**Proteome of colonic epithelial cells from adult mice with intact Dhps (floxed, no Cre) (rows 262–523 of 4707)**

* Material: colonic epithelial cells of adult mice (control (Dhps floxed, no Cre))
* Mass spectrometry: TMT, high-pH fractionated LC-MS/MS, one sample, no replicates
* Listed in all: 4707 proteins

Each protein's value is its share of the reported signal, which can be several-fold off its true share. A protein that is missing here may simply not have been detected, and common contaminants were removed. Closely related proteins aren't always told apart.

| gene name | name | abundance (%) |
| --- | --- | --- |
| Idh3g | Isocitrate dehydrogenase [NAD] subunit gamma 1, mitochondrial | 0.068 |
| Ncl | Nucleolin | 0.068 |
| Iqgap1 | Ras GTPase-activating-like protein IQGAP1 | 0.067 |
| Trap1 | Heat shock protein 75 kDa, mitochondrial | 0.067 |
| Nans | N-acetylneuraminate-9-phosphate synthase | 0.067 |
| Gmds | GDP-mannose 4,6 dehydratase | 0.066 |
| Rps19 | Small ribosomal subunit protein eS19 | 0.066 |
| Sod1 | Superoxide dismutase [Cu-Zn] | 0.066 |
| Hsd17b2 | Estradiol 17-beta-dehydrogenase 2 | 0.066 |
| Oxct1 | Succinyl-CoA:3-ketoacid coenzyme A transferase 1, mitochondrial | 0.065 |
| Rab7a | Ras-related protein Rab-7a | 0.065 |
| Sfpq | Splicing factor, proline- and glutamine-rich | 0.065 |
| Itgb1 | Integrin beta-1 | 0.065 |
| Chchd3 | MICOS complex subunit Mic19 | 0.065 |
| H1-5 | Histone H1.5 | 0.064 |
| Pigr | Polymeric immunoglobulin receptor | 0.064 |
| Lman1 | Protein ERGIC-53 | 0.062 |
| Vcl | Vinculin | 0.062 |
| Gstk1 | Glutathione S-transferase kappa 1 | 0.062 |
| Ckap4 | Cytoskeleton-associated protein 4 | 0.061 |
| Fasn | Fatty acid synthase | 0.061 |
| Ndufs7 | NADH dehydrogenase [ubiquinone] iron-sulfur protein 7, mitochondrial | 0.061 |
| Rpl12 | Large ribosomal subunit protein uL11 | 0.06 |
| Myh9 | Myosin-9 | 0.06 |
| Gatd3 | Glutamine amidotransferase-like class 1 domain-containing protein 3, mitochondrial | 0.059 |
| Ces1 | Liver carboxylesterase 1 | 0.059 |
| Lonp1 | Lon protease homolog, mitochondrial | 0.059 |
| Hnrnpl | Heterogeneous nuclear ribonucleoprotein L | 0.058 |
| Copb2 | Coatomer subunit beta' | 0.058 |
| Ca2 | Carbonic anhydrase 2 | 0.058 |
| Tpm2 | Tropomyosin beta chain | 0.057 |
| Fam162a | Protein FAM162A | 0.057 |
| Eci1 | Enoyl-CoA delta isomerase 1, mitochondrial | 0.057 |
| Hnrnpm | Heterogeneous nuclear ribonucleoprotein M | 0.057 |
| Ehhadh | Peroxisomal bifunctional enzyme | 0.056 |
| Selenbp1 | Methanethiol oxidase | 0.056 |
| Hdlbp | Vigilin | 0.056 |
| Ahcyl2 | Putative adenosylhomocysteinase 3 | 0.056 |
| Ranbp2 | E3 SUMO-protein ligase RanBP2 | 0.056 |
| Rps4x | Small ribosomal subunit protein eS4 | 0.055 |
| Rpl7 | Large ribosomal subunit protein uL30 | 0.055 |
| Cyb5a | Cytochrome b5 | 0.055 |
| Abat | 4-aminobutyrate aminotransferase, mitochondrial | 0.055 |
| Pdia5 | Protein disulfide-isomerase A5 | 0.055 |
| Tln1 | Talin-1 | 0.055 |
| Ndufa5 | NADH dehydrogenase [ubiquinone] 1 alpha subcomplex subunit 5 | 0.054 |
| Dnajc3 | DnaJ homolog subfamily C member 3 | 0.054 |
| Iars2 | Isoleucine--tRNA ligase, mitochondrial | 0.054 |
| Tpd52 | Tumor protein D52 | 0.054 |
| Hspa4 | Heat shock 70 kDa protein 4 | 0.053 |
| Rps27a | Ubiquitin-ribosomal protein eS31 fusion protein | 0.053 |
| Rpl3 | Large ribosomal subunit protein uL3 | 0.053 |
| Idh1 | Isocitrate dehydrogenase [NADP] cytoplasmic | 0.052 |
| Cbr1 | Carbonyl reductase [NADPH] 1 | 0.052 |
| Ivd | Isovaleryl-CoA dehydrogenase, mitochondrial | 0.052 |
| Lgals3 | Galectin-3 | 0.052 |
| Gsdmc2 | Gasdermin-C2 | 0.051 |
| Tgoln1 | Trans-Golgi network integral membrane protein 1 | 0.051 |
| Jup | Junction plakoglobin | 0.051 |
| Hnrnpul2 | Heterogeneous nuclear ribonucleoprotein U-like protein 2 | 0.051 |
| Atp5mg | ATP synthase F(0) complex subunit g, mitochondrial | 0.051 |
| Cox7a2 | Cytochrome c oxidase subunit 7A2, mitochondrial | 0.051 |
| Mpst | 3-mercaptopyruvate sulfurtransferase | 0.051 |
| Cap1 | Adenylyl cyclase-associated protein 1 | 0.051 |
| Lbr | Delta(14)-sterol reductase LBR | 0.051 |
| Cisd3 | CDGSH iron-sulfur domain-containing protein 3, mitochondrial | 0.05 |
| Stim1 | Stromal interaction molecule 1 | 0.05 |
| Uba1 | Ubiquitin-like modifier-activating enzyme 1 | 0.05 |
| Cmpk1 | UMP-CMP kinase | 0.05 |
| Ndufb5 | NADH dehydrogenase [ubiquinone] 1 beta subcomplex subunit 5, mitochondrial | 0.049 |
| Gpi | Glucose-6-phosphate isomerase | 0.049 |
| Ndufb10 | NADH dehydrogenase [ubiquinone] 1 beta subcomplex subunit 10 | 0.049 |
| Rpl13 | Large ribosomal subunit protein eL13 | 0.049 |
| Pcbp1 | Poly(rC)-binding protein 1 | 0.049 |
| Hk2 | Hexokinase-2 | 0.048 |
| Pabpc1 | Polyadenylate-binding protein 1 | 0.048 |
| Pgrmc2 | Membrane-associated progesterone receptor component 2 | 0.048 |
| Lman2 | Vesicular integral-membrane protein VIP36 | 0.048 |
| Rhoa | Transforming protein RhoA | 0.047 |
| Ndufs4 | NADH dehydrogenase [ubiquinone] iron-sulfur protein 4, mitochondrial | 0.047 |
| Pgd | 6-phosphogluconate dehydrogenase, decarboxylating | 0.047 |
| Nipsnap2 | Protein NipSnap homolog 2 | 0.047 |
| Ces1f | Carboxylesterase 1F | 0.047 |
| Pfn1 | Profilin-1 | 0.046 |
| Rpl7a | Large ribosomal subunit protein eL8 | 0.046 |
| Cdc42 | Cell division control protein 42 homolog | 0.045 |
| Tmed2 | Transmembrane emp24 domain-containing protein 2 | 0.045 |
| Scin | Scinderin | 0.045 |
| Tm9sf3 | Transmembrane 9 superfamily member 3 | 0.045 |
| Ssr3 | Translocon-associated protein subunit gamma | 0.045 |
| Rplp0 | Large ribosomal subunit protein uL10 | 0.045 |
| Galnt4 | Polypeptide N-acetylgalactosaminyltransferase 4 | 0.044 |
| Crip1 | Cysteine-rich protein 1 | 0.044 |
| Gnb1 | Guanine nucleotide-binding protein G(I)/G(S)/G(T) subunit beta-1 | 0.044 |
| Ap1b1 | AP-1 complex subunit beta-1 | 0.044 |
| Slc25a1 | Tricarboxylate transport protein, mitochondrial | 0.044 |
| Cnnm4 | Metal transporter CNNM4 | 0.044 |
| Ndufa13 | NADH dehydrogenase [ubiquinone] 1 alpha subcomplex subunit 13 | 0.044 |
| Rap1b | Ras-related protein Rap-1b | 0.043 |
| Plgrkt | Plasminogen receptor (KT) | 0.043 |
| Tecr | Very-long-chain enoyl-CoA reductase | 0.043 |
| Prpf8 | Pre-mRNA-processing-splicing factor 8 | 0.043 |
| Nomo1 | BOS complex subunit NOMO1 | 0.043 |
| Opa1 | Dynamin-like GTPase OPA1, mitochondrial | 0.043 |
| Hsd17b4 | Peroxisomal multifunctional enzyme type 2 | 0.043 |
| Atp2b1 | Plasma membrane calcium-transporting ATPase 1 | 0.043 |
| Rps3a | Small ribosomal subunit protein eS1 | 0.043 |
| Slc25a11 | Mitochondrial 2-oxoglutarate/malate carrier protein | 0.042 |
| Rab1b | Ras-related protein Rab-1B | 0.042 |
| Nono | Non-POU domain-containing octamer-binding protein | 0.042 |
| Eif4a1 | Eukaryotic initiation factor 4A-I | 0.042 |
| Maob | Amine oxidase [flavin-containing] B | 0.042 |
| Snrnp200 | U5 small nuclear ribonucleoprotein 200 kDa helicase | 0.042 |
| Manf | Mesencephalic astrocyte-derived neurotrophic factor | 0.042 |
| Rpl8 | Large ribosomal subunit protein uL2 | 0.041 |
| Muc13 | Mucin-13 | 0.041 |
| Anxa11 | Annexin A11 | 0.041 |
| Mrpl12 | Large ribosomal subunit protein bL12m | 0.041 |
| Galnt3 | Polypeptide N-acetylgalactosaminyltransferase 3 | 0.041 |
| Aldh3a2 | Aldehyde dehydrogenase family 3 member A2 | 0.041 |
| Tm9sf4 | Transmembrane 9 superfamily member 4 | 0.041 |
| Cat | Catalase | 0.041 |
| Copg1 | Coatomer subunit gamma-1 | 0.041 |
| Dbi | Acyl-CoA-binding protein | 0.041 |
| Ces1d | Carboxylesterase 1D | 0.041 |
| Clybl | Citramalyl-CoA lyase, mitochondrial | 0.041 |
| Ppa2 | Inorganic pyrophosphatase 2, mitochondrial | 0.041 |
| Asph | Aspartyl/asparaginyl beta-hydroxylase | 0.041 |
| Ndufv2 | NADH dehydrogenase [ubiquinone] flavoprotein 2, mitochondrial | 0.04 |
| Rab2a | Ras-related protein Rab-2A | 0.04 |
| Itga6 | Integrin alpha-6 | 0.04 |
| Ndufs6 | NADH dehydrogenase [ubiquinone] iron-sulfur protein 6, mitochondrial | 0.04 |
| Ndufa2 | NADH dehydrogenase [ubiquinone] 1 alpha subcomplex subunit 2 | 0.04 |
| Copb1 | Coatomer subunit beta | 0.039 |
| Sec61a1 | Protein transport protein Sec61 subunit alpha isoform 1 | 0.039 |
| Ddx5 | Probable ATP-dependent RNA helicase DDX5 | 0.039 |
| Hsd17b11 | Estradiol 17-beta-dehydrogenase 11 | 0.039 |
| Hsp90aa1 | Heat shock protein HSP 90-alpha | 0.039 |
| Ctsd | Cathepsin D | 0.039 |
| Cct8 | T-complex protein 1 subunit theta | 0.039 |
| Lima1 | LIM domain and actin-binding protein 1 | 0.039 |
| Sacm1l | Phosphatidylinositol-3-phosphatase SAC1 | 0.039 |
| Mecr | Enoyl-[acyl-carrier-protein] reductase, mitochondrial | 0.039 |
| Grpel1 | GrpE protein homolog 1, mitochondrial | 0.039 |
| Sf3b1 | Splicing factor 3B subunit 1 | 0.039 |
| Tmed9 | Transmembrane emp24 domain-containing protein 9 | 0.039 |
| Mcu | Calcium uniporter protein, mitochondrial | 0.038 |
| Erp44 | Endoplasmic reticulum resident protein 44 | 0.038 |
| Iqgap2 | Ras GTPase-activating-like protein IQGAP2 | 0.038 |
| Hmgb2 | High mobility group protein B2 | 0.038 |
| Gnai2 | Guanine nucleotide-binding protein G(i) subunit alpha-2 | 0.038 |
| Ces2a | Pyrethroid hydrolase Ces2a | 0.038 |
| Rab6a | Ras-related protein Rab-6A | 0.038 |
| Itpr3 | Inositol 1,4,5-trisphosphate-gated calcium channel ITPR3 | 0.038 |
| Slc25a20 | Mitochondrial carnitine/acylcarnitine carrier protein | 0.038 |
| Cpd | Carboxypeptidase D | 0.038 |
| Ddx39b | Spliceosome RNA helicase Ddx39b | 0.038 |
| Cnpy2 | Protein canopy homolog 2 | 0.038 |
| Clca4a | Calcium-activated chloride channel regulator 4A | 0.038 |
| Mtch2 | Mitochondrial carrier homolog 2 | 0.037 |
| Ndufb9 | NADH dehydrogenase [ubiquinone] 1 beta subcomplex subunit 9 | 0.037 |
| Cisd1 | CDGSH iron-sulfur domain-containing protein 1 | 0.037 |
| Pls1 | Plastin-1 | 0.037 |
| Tpr | Nucleoprotein TPR | 0.037 |
| Acad9 | Complex I assembly factor ACAD9, mitochondrial | 0.037 |
| Calu | Calumenin | 0.037 |
| Hibch | 3-hydroxyisobutyryl-CoA hydrolase, mitochondrial | 0.037 |
| Npm1 | Nucleophosmin | 0.037 |
| Snd1 | Staphylococcal nuclease domain-containing protein 1 | 0.036 |
| Erap1 | Endoplasmic reticulum aminopeptidase 1 | 0.036 |
| Cct4 | T-complex protein 1 subunit delta | 0.036 |
| Cct5 | T-complex protein 1 subunit epsilon | 0.036 |
| P01878 | Ig alpha chain C region | 0.036 |
| Dbt | Lipoamide acyltransferase component of branched-chain alpha-keto acid dehydrogenase complex, mitochondrial | 0.036 |
| Cttn | Src substrate cortactin | 0.036 |
| Rpl11 | Large ribosomal subunit protein uL5 | 0.036 |
| Hexb | Beta-hexosaminidase subunit beta | 0.036 |
| Pdcd6ip | Programmed cell death 6-interacting protein | 0.036 |
| St6galnac6 | Alpha-N-acetylgalactosaminide alpha-2,6-sialyltransferase 6 | 0.036 |
| Numa1 | Nuclear mitotic apparatus protein 1 | 0.036 |
| Dsp | Desmoplakin | 0.036 |
| Slc25a10 | Mitochondrial dicarboxylate carrier | 0.036 |
| Cox7b | Cytochrome c oxidase subunit 7B, mitochondrial | 0.036 |
| Tagln2 | Transgelin-2 | 0.036 |
| Pccb | Propionyl-CoA carboxylase beta chain, mitochondrial | 0.036 |
| Dsg2 | Desmoglein-2 | 0.036 |
| Rps2 | Small ribosomal subunit protein uS5 | 0.036 |
| Actr3 | Actin-related protein 3 | 0.036 |
| Arpc2 | Actin-related protein 2/3 complex subunit 2 | 0.035 |
| Ptbp1 | Polypyrimidine tract-binding protein 1 | 0.035 |
| Eef1b | Elongation factor 1-beta | 0.035 |
| Anxa1 | Annexin A1 | 0.035 |
| Aldh6a1 | Methylmalonate-semialdehyde/malonate-semialdehyde dehydrogenase [acylating], mitochondrial | 0.035 |
| Ndufa12 | NADH dehydrogenase [ubiquinone] 1 alpha subcomplex subunit 12 | 0.035 |
| Acaa1a | 3-ketoacyl-CoA thiolase A, peroxisomal | 0.035 |
| Itgb4 | Integrin beta-4 | 0.035 |
| Erp29 | Endoplasmic reticulum resident protein 29 | 0.035 |
| Hsd17b12 | Very-long-chain 3-oxoacyl-CoA reductase | 0.035 |
| Apool | MICOS complex subunit Mic27 | 0.035 |
| Gstp1 | Glutathione S-transferase P 1 | 0.035 |
| Lap3 | Cytosol aminopeptidase | 0.035 |
| Rps10 | Small ribosomal subunit protein eS10 | 0.034 |
| Cct6a | T-complex protein 1 subunit zeta | 0.034 |
| Hmgn2 | Non-histone chromosomal protein HMG-17 | 0.034 |
| Gsn | Gelsolin | 0.034 |
| Atp5mj | ATP synthase F(0) complex subunit j, mitochondrial | 0.033 |
| Cct3 | T-complex protein 1 subunit gamma | 0.033 |
| Rpl6 | Large ribosomal subunit protein eL6 | 0.033 |
| Ssr1 | Translocon-associated protein subunit alpha | 0.033 |
| Timm44 | Mitochondrial import inner membrane translocase subunit TIM44 | 0.033 |
| Cltb | Clathrin light chain B | 0.033 |
| Ndufa6 | NADH dehydrogenase [ubiquinone] 1 alpha subcomplex subunit 6 | 0.033 |
| Mmut | Methylmalonyl-CoA mutase, mitochondrial | 0.033 |
| Slc16a1 | Monocarboxylate transporter 1 | 0.033 |
| Cct2 | T-complex protein 1 subunit beta | 0.033 |
| Otc | Ornithine transcarbamylase, mitochondrial | 0.033 |
| Gne | Bifunctional UDP-N-acetylglucosamine 2-epimerase/N-acetylmannosamine kinase | 0.033 |
| Arcn1 | Coatomer subunit delta | 0.032 |
| Rack1 | Small ribosomal subunit protein RACK1 | 0.032 |
| Nsf | Vesicle-fusing ATPase | 0.032 |
| Ugdh | UDP-glucose 6-dehydrogenase | 0.032 |
| Tmed4 | Transmembrane emp24 domain-containing protein 4 | 0.032 |
| Ndufs8 | NADH dehydrogenase [ubiquinone] iron-sulfur protein 8, mitochondrial | 0.032 |
| Sec31a | Protein transport protein Sec31A | 0.032 |
| Fam3b | Protein FAM3B | 0.032 |
| Pitrm1 | Presequence protease, mitochondrial | 0.032 |
| Aldh18a1 | Delta-1-pyrroline-5-carboxylate synthase | 0.032 |
| Zg16 | Zymogen granule membrane protein 16 | 0.032 |
| Entpd5 | Ectonucleoside triphosphate diphosphohydrolase 5 | 0.032 |
| Lad1 | Ladinin-1 | 0.032 |
| Sepsecs | O-phosphoseryl-tRNA(Sec) selenium transferase | 0.032 |
| Gna11 | Guanine nucleotide-binding protein subunit alpha-11 | 0.032 |
| Kpnb1 | Importin subunit beta-1 | 0.031 |
| Tmsb4x | Thymosin beta-4 | 0.031 |
| Man2a1 | Alpha-mannosidase 2 | 0.031 |
| H1-4 | Histone H1.4 | 0.031 |
| Dhrs4 | Dehydrogenase/reductase SDR family member 4 | 0.031 |
| Rps13 | Small ribosomal subunit protein uS15 | 0.031 |
| Stip1 | Stress-induced-phosphoprotein 1 | 0.031 |
| Rpl14 | Large ribosomal subunit protein eL14 | 0.031 |
| Apoa1 | Apolipoprotein A-I | 0.03 |
| Acss1 | Acetyl-coenzyme A synthetase 2-like, mitochondrial | 0.03 |
| Nme2 | Nucleoside diphosphate kinase B | 0.03 |
| Eprs1 | Bifunctional glutamate/proline--tRNA ligase | 0.03 |
| Ywhah | 14-3-3 protein eta | 0.03 |
| Sri | Sorcin | 0.03 |
| Hnrnpd | Heterogeneous nuclear ribonucleoprotein D0 | 0.03 |
| Acad11 | Acyl-CoA dehydrogenase family member 11 | 0.03 |
| Mgat4c | Alpha-1,3-mannosyl-glycoprotein 4-beta-N-acetylglucosaminyltransferase C | 0.03 |
| Myh11 | Myosin-11 | 0.03 |
| Igf2r | Cation-independent mannose-6-phosphate receptor | 0.03 |
| Rps11 | Small ribosomal subunit protein uS17 | 0.03 |
| Khsrp | Far upstream element-binding protein 2 | 0.03 |
| Acsl3 | Fatty acid CoA ligase Acsl3 | 0.03 |
| Wdr1 | WD repeat-containing protein 1 | 0.03 |
| Stt3b | Dolichyl-diphosphooligosaccharide--protein glycosyltransferase subunit STT3B | 0.03 |
| Hsd3b3 | 3 beta-hydroxysteroid dehydrogenase/Delta 5-->4-isomerase type 3 | 0.029 |
| Thrap3 | Thyroid hormone receptor-associated protein 3 | 0.029 |
| Ndufa3 | NADH dehydrogenase [ubiquinone] 1 alpha subcomplex subunit 3 | 0.029 |
| Spcs2 | Signal peptidase complex subunit 2 | 0.029 |
| Misp | Mitotic interactor and substrate of PLK1 | 0.029 |
| Prdx2 | Peroxiredoxin-2 | 0.029 |